Title: Danio rerio poly(ADP-ribose) glycohydrolase (pargl)

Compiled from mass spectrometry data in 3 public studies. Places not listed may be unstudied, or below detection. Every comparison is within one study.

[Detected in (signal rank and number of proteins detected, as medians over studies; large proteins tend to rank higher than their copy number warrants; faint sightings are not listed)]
  sperm: #1000 of 4700 (1 study)
  PAC2 cells: #2800 of 6400 (1 study)
  liver: #2800 of 5200 (1 study)

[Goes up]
  zebrafish PAC2 embryonic cell line cultured cells | day 14 (stationary phase) vs day 8 (exponential phase) | 1.7x (n=4)
  zebrafish PAC2 embryonic cell line cultured cells | day 28 (late stationary phase) vs day 4 (early exponential phase) | 1.6x (n=3)
  zebrafish PAC2 embryonic cell line cultured cells | day 18 (early stationary phase) vs day 7 (mid-exponential phase) | 1.8x (n=3)